# Molybdenum cofactor guanylyltransferase (mobA) in Bordetella pertussis

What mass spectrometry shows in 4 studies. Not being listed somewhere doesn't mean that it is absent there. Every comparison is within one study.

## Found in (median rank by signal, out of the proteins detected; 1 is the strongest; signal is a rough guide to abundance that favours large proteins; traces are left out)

- cultured cells  rank 730 of 1500 (3 studies, 670 to 1200)

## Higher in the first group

- hfq deletion vs wild type, both in iron-replete medium, in Bordetella pertussis Tohama I cultured in Steiner-Scholte medium: 3.2-fold (n=4)
- hfq deletion vs wild type, both in iron-depleted medium, in Bordetella pertussis Tohama I cultured in Steiner-Scholte medium: quantified only in hfq mutant iron-depleted (n=4)

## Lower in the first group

- iron-depleted vs iron-replete medium, wild type, in Bordetella pertussis Tohama I cultured in Steiner-Scholte medium: quantified only in WT iron-replete (n=4)